Title: Protein abundance in chloroplasts isolated from garden pea leaves [1-311 of 1559]

Chloroplasts were isolated from leaves of garden pea (Pisum sativum), and whole-organelle protein extracts were digested and analysed by label-free mass spectrometry. The study used this inventory to estimate how abundant the protein import machinery is, namely the TOC complex of the outer envelope and the TIC complex of the inner envelope, relative to the rest of the chloroplast. Those translocons bring in the many nuclear-encoded chloroplast proteins that are made in the cytosol.

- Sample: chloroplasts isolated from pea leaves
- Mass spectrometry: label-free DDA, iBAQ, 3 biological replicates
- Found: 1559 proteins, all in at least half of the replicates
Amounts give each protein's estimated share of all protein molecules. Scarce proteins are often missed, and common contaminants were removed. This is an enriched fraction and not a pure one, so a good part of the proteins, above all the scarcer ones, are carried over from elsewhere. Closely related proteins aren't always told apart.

rank,gene,protein_name,abundance (%)
1,KIW84_045257,Ribulose bisphosphate carboxylase large chain,4.7
2,KIW84_072345,"Chlorophyll a-b binding protein, chloroplastic",4.3
3,psbC,Photosystem II CP43 reaction center protein,2.9
4,RBCS,"Ribulose bisphosphate carboxylase small subunit, chloroplastic",2.7
5,KIW84_053606,"Ribulose bisphosphate carboxylase/oxygenase activase, chloroplastic",2.7
6,KIW84_014646,Photosystem I reaction center subunit III,2.2
7,KIW84_074187,Fructose-bisphosphate aldolase,2.2
8,atpA,"ATP synthase subunit alpha, chloroplastic",1.9
9,KIW84_046436,"Photosystem I reaction center subunit II, chloroplastic",1.9
10,psbA,Photosystem II protein D1,1.6
11,psbB,Photosystem II CP47 reaction center protein,1.5
12,KIW84_055385,23 kDa subunit of oxygen evolving system of photosystem II,1.4
13,KIW84_042741,33 kDa subunit of oxygen evolving system of photosystem II,1.4
14,KIW84_013191,"Chlorophyll a-b binding protein, chloroplastic",1.3
15,KIW84_076717,"Chlorophyll a-b binding protein, chloroplastic",1.2
16,KIW84_020039,"Chlorophyll a-b binding protein, chloroplastic",1.2
17,KIW84_010283,Phosphoglycerate kinase,1.1
18,psbQ,Oxygen-evolving enhancer protein 3,1.1
19,KIW84_074648,"RuBisCO large subunit-binding protein subunit alpha, chloroplastic",0.98
20,KIW84_010153,"Photosystem II 10 kDa polypeptide, chloroplastic",0.97
21,KIW84_033057,Glyceraldehyde-3-phosphate dehydrogenase,0.94
22,KIW84_052037,"Photosystem I reaction center subunit N, chloroplastic",0.9
23,KIW84_010116,"RuBisCO large subunit-binding protein subunit beta, chloroplastic",0.89
24,KIW84_052636,"Photosystem II 22 kDa protein, chloroplastic",0.86
25,KIW84_011886,"Chlorophyll a-b binding protein, chloroplastic",0.84
26,KIW84_015901,70-kilodalton heat shock protein,0.8
27,KIW84_050286,Glyceraldehyde 3-phosphate dehydrogenase NAD(P) binding domain-containing protein,0.79
28,KIW84_024472,"Ferredoxin--NADP reductase, chloroplastic",0.79
29,KIW84_066448,transketolase,0.76
30,KIW84_053455,Elongation factor Tu,0.75
31,KIW84_031243,thioredoxin-dependent peroxiredoxin,0.74
32,KIW84_050381,Plastocyanin,0.73
33,KIW84_021705,Photosystem II D2 protein,0.72
34,KIW84_011466,Carbonic anhydrase,0.71
35,KIW84_053711,"Sedoheptulose-1,7-bisphosphatase, chloroplastic",0.7
36,KIW84_010428,Photosystem I P700 chlorophyll a apoprotein A1,0.67
37,KIW84_021703,photosystem I,0.63
38,KIW84_014498,Photosystem I P700 apoprotein A2,0.63
39,KIW84_061780,Uncharacterized protein,0.59
40,KIW84_061056,"Photosystem I reaction center subunit psaK, chloroplastic",0.58
41,KIW84_063181,Photosystem I iron-sulfur center,0.57
42,KIW84_012438,"Chlorophyll a-b binding protein, chloroplastic",0.57
43,KIW84_040684,"Peroxiredoxin Q, chloroplastic",0.54
44,KIW84_041942,RNA-binding protein cp31b,0.54
45,KIW84_014895,F-ATPase gamma subunit,0.53
46,KIW84_053485,RRM domain-containing protein,0.53
47,KIW84_053096,H(+)-transporting two-sector ATPase,0.51
48,KIW84_064279,Peptidyl-prolyl cis-trans isomerase,0.49
49,KIW84_024088,Phosphoribulokinase,0.49
50,Lhcb3*1,"Chlorophyll a-b binding protein, chloroplastic",0.46
51,KIW84_014983,Glutamine synthetase,0.46
52,KIW84_052510,Thioredoxin domain-containing protein,0.43
53,KIW84_031678,Cytochrome b559 subunit alpha,0.43
54,KIW84_014497,Cytochrome f,0.42
55,KIW84_061957,RNA-binding protein cp29b,0.38
56,KIW84_044685,Cytochrome b/b6 N-terminal region profile domain-containing protein,0.37
57,KIW84_013778,20 kDa chaperonin,0.36
58,KIW84_075688,NAD(P)-binding domain-containing protein,0.34
59,KIW84_012907,"60S ribosomal protein L6, variant 2",0.32
60,KIW84_070972,"Photosystem II repair protein PSB27-H1, chloroplastic",0.31
61,KIW84_051788,Uncharacterized protein,0.31
62,KIW84_055685,Uncharacterized protein,0.3
63,KIW84_055717,30S ribosomal protein 2,0.29
64,KIW84_031438,Glutaredoxin-dependent peroxiredoxin,0.29
65,KIW84_056875,NADPH-protochlorophyllide oxidoreductase,0.29
66,KIW84_035748,ATP synthase subunit beta,0.28
67,KIW84_042023,argininosuccinate synthase,0.28
68,KIW84_072995,Small ribosomal subunit protein uS5c,0.28
69,KIW84_030679,Variant 2,0.28
70,KIW84_050033,"glutamate-1-semialdehyde 2,1-aminomutase",0.26
71,KIW84_030197,Cyanobacterial aminoacyl-tRNA synthetase CAAD domain-containing protein,0.26
72,KIW84_014467,Ribosomal 40S subunit protein S1B,0.25
73,KIW84_058208,Photosystem I reaction center subunit VI,0.25
74,KIW84_057444,Rieske domain-containing protein,0.24
75,KIW84_042049,"ATP synthase delta chain, chloroplastic",0.24
76,KIW84_041312,Maintenance of Photosystem II under High light 2 C-terminal domain-containing protein,0.24
77,KIW84_041657,geranylgeranyl diphosphate reductase,0.24
78,KIW84_022219,Thylakoid lumenal 29 kDa protein,0.24
79,KIW84_073897,hydroxymethylbilane synthase,0.24
80,KIW84_071468,Large ribosomal subunit protein uL29c,0.24
81,KIW84_045256,"ATP synthase epsilon chain, chloroplastic",0.24
82,KIW84_020096,"Chlorophyll a-b binding protein, chloroplastic",0.23
83,KIW84_064017,TPM domain-containing protein,0.22
84,KIW84_058361,40S ribosomal protein,0.22
85,KIW84_052843,40S ribosomal protein,0.22
86,KIW84_058205,Small ribosomal subunit protein uS17c,0.22
87,KIW84_074861,Ribosomal protein,0.22
88,ChlI,Mg-protoporphyrin IX chelatase,0.21
89,KIW84_015744,"Chlorophyll a-b binding protein, chloroplastic",0.2
90,KIW84_066104,60S ribosomal protein L15,0.2
91,KIW84_034442,NAD(P)-binding domain-containing protein,0.2
92,KIW84_021309,"Ribulose bisphosphate carboxylase/oxygenase activase, chloroplastic",0.2
93,KIW84_071680,ribose-5-phosphate isomerase,0.2
94,KIW84_060500,"RuBisCO large subunit-binding protein subunit beta, chloroplastic",0.19
95,KIW84_053169,60S ribosomal protein L11,0.19
96,KIW84_052629,60S ribosomal protein L2,0.19
97,KIW84_040675,20 kDa chaperonin,0.19
98,KIW84_057847,Outer envelope pore protein 16,0.19
99,KIW84_060255,30S ribosomal protein S9,0.18
100,KIW84_034367,fructose-bisphosphatase,0.18
101,KIW84_073013,Sugar phosphate transporter domain-containing protein,0.18
102,KIW84_073094,Cysteine synthase,0.18
103,KIW84_061683,"Ribosome-recycling factor, chloroplastic",0.17
104,KIW84_031555,"Triosephosphate isomerase, chloroplastic",0.17
105,KIW84_076719,"30S ribosomal protein S31, chloroplastic",0.17
106,KIW84_032656,glutamate synthase (ferredoxin),0.17
107,KIW84_065960,ATP synthase subunit beta,0.17
108,KIW84_050337,AAA+ ATPase domain-containing protein,0.17
109,KIW84_034425,Uncharacterized protein,0.17
110,KIW84_074576,Large ribosomal subunit protein bL9c,0.17
111,KIW84_058014,Tryptophan synthase beta chain-like PALP domain-containing protein,0.16
112,KIW84_032779,magnesium-protoporphyrin IX monomethyl ester (oxidative) cyclase,0.16
113,KIW84_022757,Histidine kinase/HSP90-like ATPase domain-containing protein,0.16
114,KIW84_046333,Large ribosomal subunit protein uL4c,0.16
115,KIW84_056999,60S ribosomal protein L24,0.16
116,KIW84_074030,Photosynthesis system II assembly factor Ycf48/Hcf136-like domain-containing protein,0.16
117,KIW84_033432,PSI subunit V,0.16
118,EFTS,"Elongation factor Ts, mitochondrial",0.16
119,KIW84_058391,ACT domain-containing protein ACR,0.15
120,KIW84_072256,Variant 2,0.15
121,KIW84_044232,"30S ribosomal protein S20, chloroplastic",0.15
122,KIW84_060030,Variant 2,0.15
123,KIW84_063445,RRM domain-containing protein,0.15
124,KIW84_025144,60S ribosomal protein L19,0.15
125,KIW84_030930,H(+)-transporting two-sector ATPase,0.15
126,KIW84_054756,Ribosomal 40S subunit protein S10A,0.14
127,KIW84_061687,Chloroplast stem-loop binding protein of 41 kDa a,0.14
128,KIW84_053920,Ribosomal 40S subunit protein S13,0.14
129,KIW84_052610,Delta-aminolevulinic acid dehydratase,0.14
130,KIW84_066604,Peptidyl-prolyl cis-trans isomerase,0.14
131,KIW84_076815,Photosystem I P700 chlorophyll a apoprotein A1,0.14
132,KIW84_074188,Fructose-bisphosphate aldolase,0.14
133,KIW84_072900,Uncharacterized protein,0.14
134,KIW84_022587,H(+)-transporting two-sector ATPase,0.14
135,KIW84_015864,Ferredoxin,0.14
136,KIW84_046253,Uncharacterized protein,0.13
137,KIW84_010377,Large ribosomal subunit protein uL18c,0.13
138,nemdh,malate dehydrogenase,0.13
139,KIW84_070690,40S ribosomal protein S6,0.13
140,KIW84_032845,GrpE protein homolog,0.13
141,KIW84_060175,50S ribosomal protein L31,0.13
142,KIW84_033927,Translation elongation factor P/YeiP central domain-containing protein,0.13
143,KIW84_072207,peptidylprolyl isomerase,0.12
144,KIW84_020201,"ATP synthase subunit b, chloroplastic",0.12
145,KIW84_033537,Large ribosomal subunit protein uL5c,0.12
146,KIW84_070072,CP12,0.12
147,KIW84_050024,Large ribosomal subunit protein uL3c,0.12
148,KIW84_036254,RRM domain-containing protein,0.12
149,KIW84_061754,Photosystem II reaction center Psb28 protein,0.12
150,KIW84_064695,Malate dehydrogenase,0.12
151,KIW84_073675,Ketol-acid reductoisomerase,0.12
152,KIW84_035357,Uncharacterized protein,0.12
153,KIW84_052844,"50S ribosomal protein L16, chloroplastic",0.11
154,KIW84_041640,ribulose-phosphate 3-epimerase,0.11
155,KIW84_051596,Argininosuccinate lyase,0.11
156,KIW84_052352,Thylakoid lumenal 17.4 kDa protein,0.11
157,KIW84_076813,"30S ribosomal protein S2, chloroplastic",0.11
158,KIW84_041342,BSD2 cysteine rich domain-containing protein,0.11
159,KIW84_045442,Rhodanese-like domain-containing protein 4,0.11
160,KIW84_063419,Protein PROTON GRADIENT REGULATION 5,0.11
161,KIW84_033410,Thioredoxin domain-containing protein,0.11
162,KIW84_020261,peptidylprolyl isomerase,0.1
163,KIW84_057661,Carbamoyl-phosphate synthase (glutamine-hydrolyzing),0.1
164,KIW84_070982,RNA polymerase Rpb2 domain-containing protein,0.099
165,KIW84_070442,Lactoylglutathione lyase,0.099
166,KIW84_052040,Carbamoyl-phosphate synthase small subunit N-terminal domain-containing protein,0.098
167,KIW84_043701,Enoyl reductase (ER) domain-containing protein,0.097
168,KIW84_056192,Uncharacterized protein,0.097
169,KIW84_063855,Uncharacterized protein,0.094
170,KIW84_011321,Large ribosomal subunit protein uL22c,0.094
171,KIW84_055775,ADP/ATP translocase,0.094
172,KIW84_033377,Phosphoglycolate phosphatase 1A,0.093
173,KIW84_075613,peptidylprolyl isomerase,0.092
174,KIW84_011487,peptidylprolyl isomerase,0.09
175,KIW84_063575,Uncharacterized protein,0.09
176,KIW84_015634,inorganic diphosphatase,0.09
177,KIW84_025092,Glycine cleavage system H protein,0.088
178,KIW84_054175,60S ribosomal protein L17,0.087
179,KIW84_053106,Glucose-1-phosphate adenylyltransferase,0.087
180,KIW84_010232,ATPase F1/V1/A1 complex alpha/beta subunit N-terminal domain-containing protein,0.086
181,KIW84_050957,Variant 2,0.086
182,KIW84_055814,"Photosystem II 5 kDa protein, chloroplastic",0.086
183,KIW84_050260,Variant 3,0.086
184,KIW84_023899,Serine hydroxymethyltransferase,0.085
185,KIW84_044098,60S ribosomal protein L13,0.084
186,KIW84_025467,Rieske domain-containing protein,0.083
187,KIW84_021671,"Protein TIC110, chloroplastic",0.082
188,KIW84_060753,Aspartate aminotransferase,0.081
189,lhaB,"Chlorophyll a-b binding protein, chloroplastic",0.081
190,KIW84_050015,NmrA-like domain-containing protein,0.08
191,KIW84_072703,Aminotransferase class I/classII large domain-containing protein,0.079
192,KIW84_040229,60S ribosomal protein L10,0.079
193,KIW84_024807,Synechocystis YCF37,0.078
194,KIW84_025499,Rubredoxin family protein,0.077
195,KIW84_032379,Rhodanese-like domain-containing protein 9,0.077
196,KIW84_065957,FAD-binding FR-type domain-containing protein,0.077
197,KIW84_053625,"Thylakoid lumenal 15 kDa protein 1, chloroplastic",0.077
198,RPNDK2,Nucleoside diphosphate kinase,0.077
199,KIW84_076769,Ferritin,0.076
200,KIW84_034698,Enoyl-[acyl-carrier-protein] reductase,0.075
201,KIW84_042149,"Elongation factor G, chloroplastic",0.075
202,KIW84_052247,Ribosome-binding factor psrp1,0.074
203,KIW84_052630,Small ribosomal subunit protein uS3c,0.074
204,KIW84_035609,PsbP C-terminal domain-containing protein,0.074
205,KIW84_054080,Uncharacterized protein,0.074
206,KIW84_054176,Uncharacterized protein,0.073
207,KIW84_061359,4a-hydroxytetrahydrobiopterin dehydratase,0.072
208,KIW84_070154,aspartate-semialdehyde dehydrogenase,0.071
209,KIW84_021040,Ferritin,0.069
210,KIW84_075612,Membrane-associated 30 kDa protein,0.069
211,KIW84_024598,glucose-6-phosphate 1-epimerase,0.068
212,KIW84_055748,PsbP C-terminal domain-containing protein,0.068
213,KIW84_071016,Acyl carrier protein,0.067
214,KIW84_055515,"Chlorophyll a-b binding protein, chloroplastic",0.066
215,KIW84_064407,ATP-dependent Clp protease proteolytic subunit,0.066
216,KIW84_031312,signal-recognition-particle GTPase,0.066
217,KIW84_070615,Biotin carboxylase,0.066
218,KIW84_041506,Rhodanese domain-containing protein,0.065
219,KIW84_042323,Uncharacterized protein,0.065
220,KIW84_020037,coproporphyrinogen oxidase,0.064
221,KIW84_052314,Rhodanese domain-containing protein,0.064
222,KIW84_073092,Uncharacterized protein,0.064
223,KIW84_065891,D-3-phosphoglycerate dehydrogenase,0.064
224,KIW84_052616,L-ascorbate peroxidase,0.064
225,THI1,"Thiamine thiazole synthase, chloroplastic",0.064
226,KIW84_074351,Protein TIC 62,0.064
227,KIW84_040216,Glucose-1-phosphate adenylyltransferase,0.064
228,KIW84_063292,Large ribosomal subunit protein bL28c,0.063
229,KIW84_013739,"Chlorophyll a-b binding protein, chloroplastic",0.063
230,KIW84_072144,ATP synthase subunit alpha,0.062
231,KIW84_010593,Leucine aminopeptidase 1,0.061
232,KIW84_042322,ATP-dependent Clp protease proteolytic subunit,0.061
233,PURA,"Adenylosuccinate synthetase, chloroplastic",0.061
234,KIW84_046508,Peptidase M16C associated domain-containing protein,0.059
235,KIW84_057180,NADP-dependent oxidoreductase domain-containing protein,0.059
236,KIW84_020300,peptide-methionine (S)-S-oxide reductase,0.058
237,KIW84_040161,Aminomethyltransferase,0.057
238,KIW84_063014,Semialdehyde dehydrogenase NAD-binding domain-containing protein,0.057
239,KIW84_050526,ornithine carbamoyltransferase,0.057
240,KIW84_071032,Magnesium-protoporphyrin IX methyltransferase C-terminal domain-containing protein,0.057
241,KIW84_062293,thioredoxin-dependent peroxiredoxin,0.056
242,KIW84_060724,Glutathione peroxidase,0.056
243,KIW84_051668,RRM domain-containing protein,0.055
244,KIW84_063352,NADP-dependent oxidoreductase domain-containing protein,0.055
245,KIW84_071492,Haloacid dehalogenase-like hydrolase domain-containing protein At4g39970,0.055
246,KIW84_075683,Protein toc75,0.054
247,KIW84_062100,peptidylprolyl isomerase,0.054
248,KIW84_074315,ATP-dependent Clp protease proteolytic subunit,0.054
249,KIW84_012038,"Ferredoxin-thioredoxin reductase catalytic chain, chloroplastic",0.054
250,KIW84_024125,ATP-dependent Clp protease proteolytic subunit,0.053
251,KIW84_061778,Monothiol glutaredoxin-S10,0.053
252,KIW84_044187,Malate dehydrogenase,0.052
253,KIW84_030064,RRM domain-containing protein,0.052
254,KIW84_064624,"Chaperonin CPN60-2, mitochondrial",0.051
255,KIW84_032995,"Photosynthetic NDH subunit of subcomplex B 2, chloroplastic",0.051
256,KIW84_058247,"D-glycerate 3-kinase, chloroplastic",0.05
257,KIW84_032724,PsbP domain-containing protein 6,0.049
258,KIW84_051891,"6,7-dimethyl-8-ribityllumazine synthase",0.048
259,KIW84_073874,assimilatory sulfite reductase (ferredoxin),0.047
260,KIW84_032802,Translocase of chloroplast,0.047
261,KIW84_052980,Rhodanese domain-containing protein,0.047
262,KIW84_053733,"Chlorophyll a-b binding protein, chloroplastic",0.047
263,KIW84_071672,Uroporphyrin-III C-methyltransferase,0.046
264,KIW84_010118,(S)-2-hydroxy-acid oxidase,0.046
265,KIW84_041834,1-deoxy-D-xylulose-5-phosphate reductoisomerase,0.045
266,KIW84_075945,Inner membrane protein PPF-1,0.045
267,KIW84_053944,GrpE protein homolog,0.044
268,KIW84_065046,Tetratricopeptide repeat domain-containing protein pyg7,0.044
269,KIW84_075194,Protein THYLAKOID FORMATION1,0.044
270,KIW84_065481,"phosphoglucomutase (alpha-D-glucose-1,6-bisphosphate-dependent)",0.044
271,KIW84_052824,Protein hhl1,0.044
272,KIW84_061622,MPBQ/MBSQ family SAM-binding methyltransferase profile domain-containing protein,0.043
273,KIW84_058357,3-isopropylmalate dehydrogenase,0.043
274,KIW84_074369,Secoisolariciresinol dehydrogenase-like,0.043
275,KIW84_034896,60S ribosomal protein L2,0.043
276,KIW84_060576,Glycine cleavage system P protein,0.043
277,KIW84_052915,Lumazine-binding domain-containing protein,0.043
278,KIW84_024927,CBS domain-containing protein cbsx1,0.042
279,KIW84_052854,3-oxoacyl-[acyl-carrier-protein] reductase,0.042
280,KIW84_064570,Variant 4,0.041
281,KIW84_066294,Thioredoxin domain-containing protein,0.041
282,KIW84_015819,Plastid-lipid-associated protein 4,0.04
283,KIW84_072307,beta-ketoacyl-[acyl-carrier-protein] synthase I,0.04
284,KIW84_061597,Glutathione reductase,0.04
285,KIW84_046496,DM2 domain-containing protein,0.04
286,KIW84_041810,Aldehyde dehydrogenase 2 member B4,0.04
287,KIW84_024013,Polygalacturonase 1,0.04
288,KIW84_065795,ATP-dependent Clp protease proteolytic subunit,0.04
289,KIW84_040884,Dihydrolipoamide dehydrogenase,0.039
290,rpoA,DNA-directed RNA polymerase subunit alpha,0.039
291,KIW84_034826,acetylornithine transaminase,0.039
292,KIW84_030142,S1-like domain-containing protein,0.038
293,KIW84_015154,Serine hydroxymethyltransferase,0.038
294,KIW84_025246,Uncharacterized protein,0.037
295,KIW84_056487,"Photosystem I reaction center subunit V, chloroplastic",0.037
296,KIW84_065905,Histone H4,0.037
297,KIW84_030090,Uncharacterized protein,0.037
298,KIW84_033593,Uncharacterized protein,0.037
299,KIW84_072686,Peptide-methionine (R)-S-oxide reductase,0.037
300,KIW84_011567,Thylakoid membrane protein slr0575,0.037
301,KIW84_063833,LOW protein: ammonium transporter 1-like protein,0.036
302,KIW84_014941,dihydroxy-acid dehydratase,0.036
303,KIW84_056158,Thioredoxin domain-containing protein,0.036
304,KIW84_033681,Uncharacterized protein,0.036
305,KIW84_063459,3-isopropylmalate dehydratase large subunit,0.036
306,KIW84_030223,Violaxanthin de-epoxidase,0.035
307,KIW84_050929,Aspartate/glutamate/uridylate kinase domain-containing protein,0.035
308,KIW84_023984,RRM domain-containing protein,0.034
309,KIW84_074848,"Photosystem II 5 kDa protein, chloroplastic",0.034
310,KIW84_065177,Thioredoxin domain-containing protein,0.034
311,KIW84_076936,Methyltransferase type 11 domain-containing protein,0.033

The Rubisco large chain and one chlorophyll a-b binding protein lead the list, followed by the photosystem II CP43 protein, the Rubisco small subunit and Rubisco activase. Further down come other core subunits of photosystems I and II, the oxygen-evolving complex, the chloroplast ATP synthase and Calvin cycle enzymes such as phosphoglycerate kinase, sedoheptulose-1,7-bisphosphatase and phosphoribulokinase, as expected for photosynthetic plastids. Values are iBAQ-based molar shares of the total protein detected, not absolute amounts.